LOC106586211, D-3-phosphoglycerate dehydrogenase in Salmo salar

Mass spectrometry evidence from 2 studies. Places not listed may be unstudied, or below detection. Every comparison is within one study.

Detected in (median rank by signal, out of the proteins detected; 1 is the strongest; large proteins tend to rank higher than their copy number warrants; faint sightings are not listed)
  pituitary gland: #150 of 9400 (1 study)
  telencephalon: #330 of 9700 (1 study)
  optic tectum: #370 of 9400 (1 study)
  medulla oblongata: #390 of 9100 (1 study)
  cerebellum: #390 of 9300 (1 study)
  skin mucus: #470 of 860 (1 study)